Title: TAF5 Transcription initiation factor TFIID subunit 5, Arabidopsis thaliana

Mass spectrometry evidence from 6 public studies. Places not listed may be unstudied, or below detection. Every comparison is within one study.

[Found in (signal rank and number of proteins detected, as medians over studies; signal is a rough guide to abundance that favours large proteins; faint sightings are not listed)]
• seedling  rank 3300 of 5800 (1 study)
• seed  rank 5300 of 7800 (1 study)

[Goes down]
• Cvi-0 vs Col-0, imbibed seeds, monosomal fraction, in seeds of Arabidopsis thaliana accession Cvi-0 vs seeds of Arabidopsis thaliana accession Col-0: 2.5× (n=3)

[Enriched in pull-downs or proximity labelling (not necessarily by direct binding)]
• TRB1-GFP pull-down vs EDS1-GFP background control, in anti-GFP pull-downs from nuclei-enriched extracts of leaves of transgenic Arabidopsis thaliana plants: 2.2× (n=3)
• TRB3-GFP pull-down vs EDS1-GFP background control, in anti-GFP pull-downs from nuclei-enriched extracts of leaves of transgenic Arabidopsis thaliana plants: 2.2× (n=3)
• GBPL3-TurboID-3HA pull-down vs wild-type control pull-down, in streptavidin pull-downs from biotin-treated 7-day-old Arabidopsis thaliana seedlings: quantified only in GBPL3 bait (n=2)
• CHR4 pull-down vs YFP alone, in GFP-trap pull-downs from nuclei of Arabidopsis thaliana shoot tissue: 8.5× (n=3)